Amuc_0059 ATPase AAA-2 domain protein in Akkermansia muciniphila

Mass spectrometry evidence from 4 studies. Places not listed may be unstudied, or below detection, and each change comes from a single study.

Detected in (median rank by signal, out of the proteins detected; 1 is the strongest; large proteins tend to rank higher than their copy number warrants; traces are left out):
- cultured cells — no. 180 of 1100 (2 studies, 52 to 300)
- feces (Mus musculus with Bacteroides caecimuris with Akkermansia muciniphila) — no. 2100 of 3900 (1 study)

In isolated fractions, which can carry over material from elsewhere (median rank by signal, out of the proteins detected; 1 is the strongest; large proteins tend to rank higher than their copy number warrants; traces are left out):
- cultured cells, extracellular vesicles — no. 4 of 1200 (1 study)

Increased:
- feces of gnotobiotic mice colonized with Bacteroides caecimuris | added Akkermansia muciniphila vs Bacteroides caecimuris alone, in control mice | quantified only in wild type, +Akkermansia (n=6)
- feces of gnotobiotic mice colonized with Bacteroides caecimuris | added Akkermansia muciniphila vs Bacteroides caecimuris alone, in Hsp60-deleted mice | quantified only in Hsp60 deletion, +Akkermansia (n=6)

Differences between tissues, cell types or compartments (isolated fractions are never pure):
- secreted fractions of Akkermansia muciniphila culture medium | extracellular vesicles vs EV-free supernatant | 7.5× higher (n=3)